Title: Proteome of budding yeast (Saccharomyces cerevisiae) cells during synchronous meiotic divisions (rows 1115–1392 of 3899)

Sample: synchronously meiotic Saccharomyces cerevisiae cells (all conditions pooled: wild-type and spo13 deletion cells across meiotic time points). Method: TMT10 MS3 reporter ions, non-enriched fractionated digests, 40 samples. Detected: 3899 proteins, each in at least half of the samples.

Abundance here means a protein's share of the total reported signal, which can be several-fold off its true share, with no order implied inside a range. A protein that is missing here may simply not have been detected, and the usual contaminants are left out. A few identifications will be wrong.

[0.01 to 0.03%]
* ADH6 [Q04894]
* ADY2 [P25613]
* AIM21 [P40563]
* AIM3 [P38266]
* AIM36 [Q03798]
* ALD5 [P40047]
* ALG2 [P43636]
* AMD1 [P15274]
* APC11 [Q12157]
* ARC18 [Q05933]
* ARO7 [P32178]
* ARP5 [P53946]
* ATH1 [P48016]
* ATO3 [Q12359]
* ATP12 [P22135]
* ATP20 [Q12233]
* BDF1 [P35817]
* BNA6 [P43619]
* BRE5 [P53741]
* BUG1 [Q12191]
* CAB3 [P36076]
* CBP4 [P37267]
* CDC11 [P32458]
* CDC16 [P09798]
* CDC55 [Q00362]
* CDC73 [Q06697]
* CET1 [O13297]
* CMP2 [P14747]
* COX17 [Q12287]
* COX20 [Q04935]
* CPR2 [P23285]
* CPR7 [P47103]
* CRG1 [P38892]
* CWH41 [P53008]
* CYC7 [P00045]
* DFG5 [Q05031]
* DID2 [P69771]
* DJP1 [P40564]
* DOC1 [P53068]
* DON1 [Q05610]
* DOP1 [Q03921]
* DSK2 [P48510]
* DST1 [P07273]
* DTR1 [P38125]
* DUT1 [P33317]
* ECI1 [Q05871]
* EDC3 [P39998]
* END3 [P39013]
* ENT2 [Q05785]
* ENT3 [P47160]
* ERG11 [P10614]
* ERP2 [P39704]
* ESC1 [Q03661]
* FBP26 [P32604]
* FIS1 [P40515]
* FMP32 [P43557]
* FMP41 [P53889]
* FMP46 [P36141]
* GDH1 [P07262]
* GDH3 [P39708]
* GET4 [Q12125]
* GIM5 [Q04493]
* GLC8 [P41818]
* GLE2 [P40066]
* GLN1 [P32288]
* GLO2 [Q05584]
* GLT1 [Q12680]
* GPM2 [Q12008]
* GTT1 [P40582]
* HBS1 [P32769]
* HEM14 [P40012]
* HEM3 [P28789]
* HMF1 [P40037]
* HOP1 [P20050]
* HOP2 [P53187]
* HRB1 [P38922]
* HRK1 [Q08732]
* HRR25 [P29295]
* HTA1/HTA2 [P04911]
* IDP3 [P53982]
* IGD1 [P43598]
* IMH1 [Q06704]
* IRC18 [P47056]
* ISD11 [Q6Q560]
* IST2 [P38250]
* IWR1 [Q07532]
* KAP95 [Q06142]
* KRE5 [P22023]
* LCL2 [Q08045]
* LDO45 [P40218]
* LEC1 [Q06839]
* LEU9 [Q12166]
* LHP1 [P33399]
* LIH1 [P47145]
* LOH1 [P47055]
* LOS1 [P33418]
* LSB3 [P43603]
* LSM6 [Q06406]
* LSM7 [P53905]
* LSO2 [Q3E772]
* LYS9 [P38999]
* MAD1 [P40957]
* MAE1 [P36013]
* MAP2 [P38174]
* MCM4 [P30665]
* MCM6 [P53091]
* MCX1 [P38323]
* MGR3 [Q04472]
* MHO1 [P47085]
* MIC10 [Q96VH5]
* MIX17 [Q03667]
* MMS2 [P53152]
* MNN9 [P39107]
* MNS1 [P32906]
* MPC3 [P53311]
* MPC54 [Q08550]
* MPD2 [Q99316]
* MRP1 [P10662]
* MRP20 [P32387]
* MRPL1 [Q04599]
* MRPL24 [P36525]
* MRPL49 [P40858]
* MRPS17 [Q03246]
* MRPS8 [Q03799]
* MSC6 [Q08818]
* MSC7 [P38694]
* MSF1 [P08425]
* MSH5 [Q12175]
* MSN5 [P52918]
* MUM2 [P38236]
* NAM2 [P11325]
* NMA111 [P53920]
* NMT1 [P14743]
* NNR2 [P36059]
* NOP7 [P53261]
* NOT5 [Q12514]
* NRD1 [P53617]
* NTH2 [P35172]
* NUG1 [P40010]
* NUP145 [P49687]
* NUP157 [P40064]
* NUP192 [P47054]
* NUP49 [Q02199]
* OCT1 [P35999]
* OSH6 [Q02201]
* OST3 [P48439]
* OSW2 [Q12202]
* OTU1 [P43558]
* OXA1 [P39952]
* PAF1 [P38351]
* PAM16 [P42949]
* PAT1 [P25644]
* PBP4 [Q07362]
* PDR17 [P53844]
* PET112 [P33893]
* PGA2 [P53903]
* PGA3 [Q12746]
* PHO85 [P17157]
* PHO92 [Q06390]
* PIC2 [P40035]
* PKC1 [P24583]
* PMR1 [P13586]
* PPZ2 [P33329]
* PSP1 [P50896]
* PTC5 [Q12511]
* PTP1 [P25044]
* PUF3 [Q07807]
* PUF6 [Q04373]
* PUP1 [P25043]
* PUS7 [Q08647]
* QCR10 [P37299]
* QCR8 [P08525]
* QNS1 [P38795]
* RAD23 [P32628]
* RBG2 [P53295]
* RCF1 [Q03713]
* RCN2 [Q12044]
* REB1 [P21538]
* REG1 [Q00816]
* RFC3 [P38629]
* RIB5 [P38145]
* RPA135 [P22138]
* RPA49 [Q01080]
* RPB4 [P20433]
* RPL24B [P24000]
* RPL36A [P05745]
* RPL9A [P05738]
* RPN10 [P38886]
* RPN13 [O13563]
* RPP1B [P10622]
* RSM18 [P40033]
* RSM24 [Q03976]
* RTC3 [P38804]
* RTC5 [Q12108]
* RTF1 [P53064]
* RTG2 [P32608]
* RTS1 [P38903]
* SAL1 [D6W196]
* SCC2 [Q04002]
* SDH4 [P37298]
* SDS24 [P38314]
* SEC2 [P17065]
* SEC28 [P40509]
* SEC65 [P29478]
* SEC7 [P11075]
* SED4 [P25365]
* SFB3 [P38810]
* SHB17 [P36136]
* SHE4 [P51534]
* SIN3 [P22579]
* SIS2 [P36024]
* SKI3 [P17883]
* SLY1 [P22213]
* SMY1 [P32364]
* SNO3 [P43544]
* SNU13 [P39990]
* SNX4 [P47057]
* SOL2 [P37262]
* SOL4 [P53315]
* SPA2 [P23201]
* SPS1 [P08458]
* SRP54 [P20424]
* SSH1 [P38353]
* SSM4 [P40318]
* SSO2 [P39926]
* SSS1 [P35179]
* STE23 [Q06010]
* TAF12 [Q03761]
* TED1 [P40533]
* TFG2 [P41896]
* TGL1 [P34163]
* TGL4 [P36165]
* TIF35 [Q04067]
* TIF6 [Q12522]
* TIM10 [P87108]
* TMA22 [P47089]
* TOM20 [P35180]
* TOM22 [P49334]
* TRM2 [P33753]
* TWF1 [P53250]
* UBP2 [Q01476]
* UBX2 [Q04228]
* UIP4 [Q08926]
* URA1 [P28272]
* URA6 [P15700]
* URA7 [P28274]
* UTR2 [P32623]
* UTR4 [P32626]
* VID30 [P53076]
* VMA3 [P25515]
* VMA6 [P32366]
* VPS24 [P36095]
* VPS27 [P40343]
* VPS29 [P38759]
* VTC1 [P40046]
* VTI1 [Q04338]
* XPT1 [P47165]
* YCF1 [P39109]
* YET1 [P35723]
* YGR017W [P53210]
* YGR127W [P53275]
* YHR033W [P38690]
* YIM1 [P28625]
* YIP3 [P53633]
* YJR142W [P47173]
* YKE2 [P52553]
* YKL107W [P34251]
* YLR179C [Q06252]
* YML079W [Q03629]
* YMR114C [Q04471]
* YMR178W [Q03219]
* YMR315W [Q04869]
* YOP1 [Q12402]
* YPR027C [Q12079]
* YPR172W [Q06608]
* YRB2 [P40517]
* YUH1 [P35127]
* ZPR1 [P53303]